GLYMA_16G066200 – Succinate dehydrogenase [ubiquinone] iron-sulfur subunit, mitochondrial in Glycine max

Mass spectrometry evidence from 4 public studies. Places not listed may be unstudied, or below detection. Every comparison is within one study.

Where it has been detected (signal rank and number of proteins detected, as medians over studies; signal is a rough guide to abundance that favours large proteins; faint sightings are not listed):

* seed	no. 670 of 3500 (1 study)
* tofu	no. 800 of 1300 (1 study)
* root	no. 2500 of 5500 (1 study)
* alternative protein food	no. 3000 of 4300 (1 study)